**Os07g0281700, Putative aldehyde oxidase-like protein, Oryza sativa**

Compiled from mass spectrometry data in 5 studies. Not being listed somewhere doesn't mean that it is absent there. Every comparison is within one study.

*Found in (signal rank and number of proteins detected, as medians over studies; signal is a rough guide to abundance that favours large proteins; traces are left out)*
* leaf | no. 1900 of 7500 (3 studies, 1300 to 4900)
* leaf (Oryza sativa with Magnaporthe oryzae) | no. 1400 of 2300 (1 study)
* seedling | no. 2600 of 4200 (1 study)
* seed | no. 3300 of 6000 (1 study)
* shoot | no. 3000 of 4300 (1 study)

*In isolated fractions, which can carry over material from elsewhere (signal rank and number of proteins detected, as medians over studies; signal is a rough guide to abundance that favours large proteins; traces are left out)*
* shoot, extracellular vesicles | no. 760 of 3900 (1 study)
* shoot, extracellular vesicles (Oryza sativa with Rhizoctonia solani) | no. 880 of 3300 (1 study)

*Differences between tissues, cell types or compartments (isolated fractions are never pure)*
* seed vs leaf [Oryza sativa]: 1.7-fold lower (n=3)